# Homo sapiens CPSF2 (Cleavage and polyadenylation specificity factor subunit 2) (entries 1 to 247 of 741)

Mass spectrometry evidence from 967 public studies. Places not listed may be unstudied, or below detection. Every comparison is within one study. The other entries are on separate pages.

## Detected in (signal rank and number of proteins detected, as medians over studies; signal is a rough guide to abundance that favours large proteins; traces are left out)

- QBI-293 cells — no. 690 of 7000 (1 study)
- HBLAK cells — no. 410 of 2400 (1 study)
- embryoid bodies — no. 770 of 7200 (1 study)
- OCI-Ly1 cells — no. 820 of 7900 (1 study)
- LS180 cells — no. 980 of 11000 (1 study)
- 143B cells — no. 650 of 4500 (1 study)
- naive pluripotent stem cells — no. 670 of 4300 (1 study)
- JeKo-1 cells — no. 780 of 5500 (1 study)
- K029A cells — no. 860 of 6600 (1 study)
- NALM-6 cells — no. 960 of 8100 (1 study)
- H9 embryonic stem cells — no. 760 of 4600 (1 study)
- embryonic stem cells — no. 970 of 7100 (6 studies, 710 to 3100)
- TEX cells — no. 970 of 6800 (1 study)
- A549 cells (Homo sapiens with Human adenovirus C serotype 5) — no. 890 of 5600 (1 study)
- VM-Cub-1 cells — no. 600 of 2400 (1 study)
- D283 Med cells — no. 1200 of 9600 (1 study)
- KBM-7 cells — no. 1100 of 7500 (1 study)
- HLE-B3 cells — no. 880 of 4600 (1 study)
- cervical squamous cell carcinoma cells — no. 1100 of 6300 (1 study)
- TT cells — no. 1200 of 8100 (1 study)
- EOL-1 cells — no. 1000 of 5900 (1 study)
- KG-1a cells — no. 1100 of 6000 (1 study)
- Flp-In T-REx 293 cells — no. 1300 of 8300 (1 study)
- KYSE-270 cells — no. 1300 of 8300 (1 study)
- OCI-AML5 cells — no. 1100 of 5900 (1 study)
- COR-L24 cells — no. 1300 of 8500 (1 study)
- MM6 cells — no. 1100 of 5900 (1 study)
- ML-2 cells — no. 1100 of 5800 (1 study)
- MEL202 R625G-DEG cells — no. 1300 of 7900 (1 study)
- 1411H cells — no. 650 of 2100 (1 study)
- LP-1 cells — no. 1300 of 8100 (1 study)
- HL-60 cells — no. 1100 of 5500 (4 studies, 720 to 1800)
- KG-1 cells — no. 1100 of 6000 (1 study)
- iPS cells — no. 910 of 3800 (4 studies, 840 to 2300)
- iPSC-derived neuronal cells — no. 1300 of 7600 (1 study)
- 1321N1 cells — no. 1500 of 11000 (1 study)
- RC-K8 cells — no. 1300 of 7800 (1 study)
- MD55A3 cells — no. 1300 of 7700 (1 study)
- acute myeloid leukemia cells — no. 970 of 4300 (1 study)
- induced pluripotent stem cells — no. 1300 of 7300 (18 studies, middle half 920 to 1400)
- urothelial cells — no. 1300 of 7500 (1 study)
- Kasumi-1 cells — no. 1000 of 4500 (3 studies, 810 to 1300)
- umbilical cord blood — no. 700 of 2200 (1 study)
- WaGa cells (Homo sapiens with Merkel cell polyomavirus) — no. 980 of 4200 (1 study)
- urothelial cells (Homo sapiens with BK polyomavirus) — no. 1300 of 7500 (1 study)
- Mono-Mac-6 cells — no. 1200 of 6000 (1 study)
- A549-hACE2 cells (Homo sapiens with Severe acute respiratory syndrome coronavirus 2) — no. 1200 of 6700 (1 study)
- peripheral blood AML blasts — no. 1100 of 5500 (1 study)
- A549-hACE2 cells — no. 1300 of 6700 (1 study)
- iPSC-derived neural cells — no. 1400 of 8300 (1 study)
- cultured cancer cells — no. 1400 of 8300 (1 study)
- SU.86.86 cells — no. 1400 of 7900 (1 study)
- KM12L4a cells — no. 1200 of 5600 (1 study)
- SIG-M5 cells — no. 1200 of 5800 (1 study)
- SD-1 cells — no. 1200 of 5700 (1 study)
- giant cell tumor of bone cells — no. 1300 of 7000 (1 study)
- pluripotent stem cell-derived neurons — no. 1000 of 4100 (1 study)
- peripheral blood leukemia cells — no. 1200 of 5600 (3 studies, 1200 to 1300)
- BT-474 cells — no. 1200 of 5800 (4 studies, 990 to 2300)
- iPSC-derived cardiac cells — no. 1300 of 6800 (1 study)
- HEL92.1.7 cells — no. 1200 of 5800 (1 study)
- SET-2 cells — no. 1200 of 5900 (1 study)
- SCaBER cells — no. 1200 of 5400 (1 study)
- LM2 cells — no. 1400 of 7400 (1 study)
- A673 cells — no. 1300 of 5900 (2 studies, 1100 to 1400)
- stem cell-derived cerebral organoids — no. 1200 of 5600 (1 study)
- osteosarcoma cells — no. 1400 of 7100 (1 study)
- T24 cells — no. 1200 of 5700 (3 studies, 950 to 3400)
- PLB-985 cells — no. 1300 of 5900 (1 study)
- cultured breast cell line — no. 1400 of 6900 (1 study)
- kidney tubular epithelial cells — no. 1600 of 9200 (1 study)
- 1BR3-hTERT cells — no. 1500 of 7400 (1 study)
- A549 cells (Homo sapiens with Simian adenovirus Y25 with Severe acute respiratory syndrome coronavirus 2) — no. 1400 of 6400 (1 study)
- OPM-2 cells — no. 1500 of 8100 (1 study)
- medulloblastoma — no. 1500 of 7700 (2 studies, 1400 to 1600)
- OCI-AML3 cells — no. 1100 of 4300 (3 studies, 1100 to 1300)
- fibroblasts (Homo sapiens with human cytomegalovirus) — no. 1400 of 6600 (1 study)
- lymphoma cell lines — no. 1600 of 9100 (1 study)
- neural stem cells — no. 1600 of 8400 (2 studies, 1300 to 1800)
- renal proximal tubular epithelial cells (Homo sapiens with BK polyomavirus) — no. 1500 of 7500 (1 study)
- BT-549 cells — no. 1400 of 7000 (3 studies, 1200 to 1700)
- OCI-AML2 cells — no. 1300 of 5200 (2 studies, 1200 to 1300)
- GSC456 glioblastoma stem cells — no. 1400 of 7000 (1 study)
- SaOS-2 cells — no. 1300 of 5400 (2 studies, 880 to 1700)
- 92-1 cells — no. 940 of 2900 (1 study)
- SK-MEL-28 cells — no. 1800 of 11000 (1 study)
- renal proximal tubular epithelial cells — no. 1500 of 7500 (1 study)
- ME-1 cells — no. 1300 of 5800 (1 study)
- T-ALL cells — no. 1500 of 7500 (1 study)
- Hep3B2.1-7 cells — no. 1400 of 6600 (1 study)
- naive T cells — no. 1300 of 5400 (1 study)
- 293T cells (Homo sapiens with Severe acute respiratory syndrome coronavirus 2) — no. 1600 of 7600 (1 study)
- RS4;11 cells — no. 1400 of 5800 (1 study)
- N/TERT-1 keratinocytes — no. 1500 of 6900 (1 study)
- medulloblastoma tumor — no. 1600 of 8300 (1 study)
- NCI-H2030 cells — no. 1400 of 5600 (2 studies, 1200 to 1500)
- memory T cells — no. 1400 of 5500 (1 study)
- iPSC-derived neurons — no. 1500 of 6600 (5 studies, 1300 to 3300)
- NCI-H929 cells — no. 1700 of 8500 (1 study)
- K562 cells — no. 1400 of 5900 (23 studies, middle half 1200 to 2100)
- A2780 cells — no. 1600 of 7300 (3 studies, 1600 to 2100)
- PL-21 cells — no. 1400 of 5700 (1 study)
- SKM-1 cells — no. 1400 of 6000 (1 study)
- NIH:OVCAR-3 cells — no. 1300 of 4900 (1 study)
- pancreatic stellate cells — no. 1200 of 4200 (1 study)
- CD34+ hematopoietic stem/progenitor cells — no. 1600 of 7000 (1 study)
- U1 cells (Homo sapiens with Human immunodeficiency virus 1) — no. 1500 of 6400 (1 study)
- bone marrow mesenchymal stem cells — no. 1600 of 7100 (1 study)
- THP-1 cells (Homo sapiens with Semliki Forest virus) — no. 1300 of 4900 (1 study)
- low-grade serous ovarian cancer cells — no. 1100 of 3400 (1 study)
- THP-1 cells — no. 1300 of 4800 (17 studies, middle half 1200 to 1700)
- BT-20 cells — no. 1700 of 8100 (1 study)
- hESC-derived organoids — no. 1600 of 7200 (1 study)
- RH36 cells — no. 1200 of 4300 (1 study)
- brain organoids (Homo sapiens with Oropouche virus) — no. 1400 of 5200 (1 study)
- MIA PaCa-2 cells — no. 1500 of 6100 (9 studies, middle half 1300 to 1700)
- RCC4 cells — no. 1500 of 6300 (1 study)
- Jurkat cells — no. 1500 of 6200 (17 studies, middle half 1200 to 1900)
- ovarian clear cell carcinoma cells — no. 1500 of 6100 (1 study)
- CD4+ T cells — no. 1700 of 7700 (2 studies, 1300 to 2100)
- JJN-3 cells — no. 1800 of 8400 (1 study)
- trophectoderm-like cells — no. 1800 of 8600 (1 study)
- UT-7 cells — no. 1500 of 5900 (1 study)
- induced hepatocytes — no. 1500 of 5900 (1 study)
- AML cells — no. 1500 of 5800 (4 studies, 660 to 2400)
- CD4+CCR6+ T cells — no. 1400 of 5000 (1 study)
- KARPAS-45 cells — no. 1100 of 3400 (1 study)
- HSC-6 cells — no. 1100 of 3200 (1 study)
- NCI-H660 cells — no. 1900 of 9500 (1 study)
- IGROV1 cells — no. 1400 of 5200 (1 study)
- Ewing sarcoma xenograft tumors (Homo sapiens with Mus musculus) — no. 1500 of 5600 (1 study)
- EA.hy926 cells — no. 1800 of 7900 (2 studies, 1500 to 2000)
- GAMG cells — no. 1700 of 7000 (2 studies, 1400 to 1900)
- 293T cells — no. 1500 of 5400 (2 studies, 1400 to 1500)
- NCI-H1568 cells — no. 1700 of 7200 (1 study)
- HMC3 cells — no. 1800 of 8100 (2 studies, 1700 to 2000)
- SH-SY5Y cells — no. 1700 of 7100 (15 studies, middle half 1200 to 2400)
- MOLM-13 cells — no. 1400 of 4800 (4 studies, 940 to 1900)
- OVCAR-8 cells — no. 1600 of 6300 (2 studies, 960 to 2300)
- LS1034 cells — no. 1800 of 7900 (1 study)
- A549 cells (Homo sapiens with Influenza B virus) — no. 1500 of 5300 (1 study)
- OV231 cells — no. 1700 of 7200 (1 study)
- HEK293T cells (Homo sapiens with Severe acute respiratory syndrome coronavirus 2) — no. 1500 of 5200 (1 study)
- UPMD2 cells — no. 1200 of 3200 (1 study)
- SW1990 cells — no. 1700 of 7000 (1 study)
- HAP1 cells — no. 1700 of 7000 (12 studies, middle half 1300 to 2100)
- MDA-MB-231-LM2 cells — no. 1600 of 5600 (1 study)
- LS174T cells — no. 1600 of 6000 (1 study)
- U-87 MG cells — no. 1900 of 7900 (2 studies, 1800 to 1900)
- PeTa cells — no. 1300 of 3700 (1 study)
- urothelial tumoroids — no. 1300 of 3800 (1 study)
- mobilized peripheral blood CD34+ cells — no. 1900 of 8300 (1 study)
- HaCaT cells (Homo sapiens with Human alphaherpesvirus 1) — no. 1600 of 5800 (1 study)
- A549-ACE2 cells — no. 1600 of 5700 (3 studies, 1400 to 2900)
- skeletal muscle fibers — no. 1200 of 3200 (1 study)
- HEK293 cells — no. 1700 of 6200 (42 studies, middle half 1400 to 2000)
- A549-ACE2 cells (Homo sapiens with Severe acute respiratory syndrome coronavirus 2) — no. 1600 of 5700 (3 studies, 1500 to 2700)
- HSMM-C3 cells — no. 1400 of 4100 (1 study)
- HFFF-TERT fibroblasts (Homo sapiens with Human betaherpesvirus 5) — no. 1800 of 7000 (2 studies)
- WM239A cells — no. 1800 of 7200 (1 study)
- UPMM3 cells — no. 1200 of 3200 (1 study)
- leukemic stem/progenitor cells — no. 1900 of 7800 (1 study)
- SF188 cells — no. 1100 of 2800 (1 study)
- MKL-1 cells (Homo sapiens with Merkel cell polyomavirus) — no. 1400 of 3900 (1 study)
- Huh7 cells — no. 1900 of 7400 (9 studies, middle half 1500 to 2400)
- SUM159PT cells — no. 1600 of 5600 (5 studies, 1400 to 2700)
- SNU-423 cells — no. 1800 of 6600 (1 study)
- iPSC-derived macrophages — no. 1900 of 7200 (2 studies, 1200 to 2500)
- PNT1A cells — no. 1600 of 5300 (1 study)
- Huh7 cells (Homo sapiens with MERS coronavirus) — no. 1800 of 6900 (1 study)
- Ewing sarcoma cells — no. 1900 of 7300 (1 study)
- SW480 cells — no. 1800 of 6700 (8 studies, middle half 1600 to 1900)
- SW1710 cells — no. 1100 of 2500 (1 study)
- H1299 cells — no. 1900 of 7300 (3 studies, 1700 to 4600)
- hTERT RPE-1 cells — no. 1900 of 7100 (3 studies, 1700 to 2100)
- hematopoietic stem cells — no. 1300 of 3500 (1 study)
- ALL-SIL cells — no. 1300 of 3300 (1 study)
- neural progenitor cells — no. 1800 of 6500 (4 studies, 1400 to 2200)
- THP-1 macrophages (Homo sapiens with Vaccinia virus) — no. 1900 of 7200 (1 study)
- CD34+ bone marrow cells — no. 1400 of 4100 (1 study)
- SUP-T1 cells — no. 1300 of 3100 (1 study)
- HCT116 cells — no. 1700 of 5600 (30 studies, middle half 1500 to 2100)
- HPB-ALL cells — no. 1300 of 3200 (1 study)
- HCCLM3 cells — no. 1700 of 5800 (1 study)
- CCRF-CEM cells — no. 1400 of 3600 (1 study)
- U937 cells — no. 1700 of 5400 (6 studies, 1200 to 2400)
- RKO cells — no. 1700 of 5600 (8 studies, middle half 1300 to 1900)
- pluripotent stem cells — no. 1700 of 5600 (1 study)
- DU145 cells — no. 1800 of 6200 (2 studies)
- cancer cell lines — no. 1900 of 6900 (2 studies, 1500 to 2300)
- germinal vesicle oocytes — no. 1800 of 6000 (1 study)
- ES-2 cells — no. 1600 of 4800 (1 study)
- MOLT-4 cells — no. 1700 of 5600 (2 studies, 1700 to 1800)
- PSN1 cells — no. 2200 of 8900 (1 study)
- OVCAR-3 cells — no. 2200 of 8700 (2 studies, 1800 to 2500)
- iPSC-derived cardiomyocytes — no. 1800 of 6100 (6 studies, 1200 to 2600)
- RD cells — no. 2000 of 7700 (2 studies, 1500 to 2600)
- Ishikawa cells — no. 1700 of 5400 (2 studies)
- OECM-1 cells — no. 1900 of 6700 (1 study)
- MCF-7 cells — no. 1800 of 5900 (23 studies, middle half 1500 to 2200)
- SK-MEL-147 cells — no. 2100 of 8000 (1 study)
- lentoid bodies — no. 2200 of 8700 (1 study)
- colorectal cancer organoids — no. 1900 of 6300 (2 studies, 1200 to 2500)
- MO3.13 cells — no. 1000 of 2000 (3 studies, 870 to 1400)
- H4 cells — no. 1700 of 5100 (1 study)
- Burkitt lymphoma tumor — no. 1600 of 4900 (1 study)
- P12-ICHIKAWA cells — no. 1400 of 3300 (1 study)
- bladder cancer cell lines — no. 1600 of 4900 (1 study)
- HaCaT cells — no. 1800 of 5800 (5 studies, 940 to 3400)
- Mast97 cells — no. 2200 of 8700 (1 study)
- MV4-11 cells — no. 1900 of 6300 (6 studies, 1000 to 2700)
- MCF10A cells — no. 2000 of 7200 (5 studies, 1400 to 3500)
- cardiac organoids — no. 1700 of 5100 (2 studies, 1100 to 2300)
- LOUCY cells — no. 1400 of 3600 (1 study)
- RT-112 cells — no. 1200 of 2600 (1 study)
- proximal tubular epithelial cells — no. 1900 of 6400 (1 study)
- BLM cells — no. 2100 of 7700 (1 study)
- SNU-C5 cells (Homo sapiens with Escherichia coli) — no. 2300 of 9100 (1 study)
- KM12SM cells — no. 2000 of 6700 (1 study)
- Ramos cells — no. 1800 of 5500 (4 studies, 1100 to 3000)
- HEK293T cells — no. 1800 of 5500 (42 studies, middle half 1500 to 2400)
- SK-N-BE(2) cells (Homo sapiens with Human alphaherpesvirus 3) — no. 1800 of 5600 (1 study)
- HEK293 Flp-In cells — no. 2200 of 8400 (1 study)
- iPSC-derived cardiomyocyte differentiation culture — no. 1600 of 4400 (1 study)
- SW1463 cells — no. 2300 of 8600 (1 study)
- A549 cells (Homo sapiens with Influenza A virus) — no. 2100 of 7100 (4 studies, 800 to 2300)
- AML blasts — no. 1900 of 5800 (2 studies, 1400 to 2400)
- dermal microvascular endothelial cells — no. 2000 of 6700 (2 studies, 1400 to 2600)
- 2-cell embryo — no. 1900 of 6100 (1 study)
- TIG-3 cells — no. 2000 of 6700 (1 study)
- UPMM2 cells — no. 1300 of 3000 (1 study)
- Huh7 cells (Homo sapiens with Severe acute respiratory syndrome coronavirus 2) — no. 1900 of 5900 (2 studies, 1500 to 2300)
- Flp-In 293 cells — no. 2100 of 7700 (1 study)
- DAOY cells — no. 1900 of 5900 (2 studies)
- SK-MEL-2 cells — no. 2000 of 6600 (1 study)
- Huh7 cells (Homo sapiens with SARS coronavirus) — no. 2000 of 6500 (1 study)
- ERα-CALUX cells — no. 1700 of 4700 (1 study)
- CD8+ CAR-T cells — no. 2000 of 6400 (1 study)
- lymphoblastoid cells — no. 1500 of 3600 (2 studies)
- CHP-212 cells — no. 1100 of 1900 (1 study)
- MAST109 cells — no. 2300 of 8700 (1 study)
- HFFF2 cells (Homo sapiens with Human betaherpesvirus 5) — no. 2000 of 6800 (1 study)
- chronic lymphocytic leukemia cells — no. 1500 of 3800 (3 studies, 1200 to 2000)
- H460 cells — no. 2000 of 6500 (1 study)
- MDA-MB-231 cells — no. 1800 of 5000 (28 studies, middle half 1600 to 2200)
- iPSC-derived retinal pigment epithelium — no. 2200 of 7600 (1 study)
- HSB-2 cells — no. 1400 of 3300 (1 study)